GalCer 18:1;O2/18:0

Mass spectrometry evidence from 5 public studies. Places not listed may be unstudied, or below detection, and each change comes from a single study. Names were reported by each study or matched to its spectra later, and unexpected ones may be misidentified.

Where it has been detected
  brain (Mus musculus) [3 studies]
  liver (Homo sapiens) [1 study]
  blood plasma (Homo sapiens) [1 study]
  urine (Homo sapiens) [1 study]
  HEK293 cells (Homo sapiens) [1 study]
  iPSC-derived microglia (Homo sapiens) [1 study]
  cortical neurons (Mus musculus) [1 study]
  isocortex (Mus musculus) [1 study]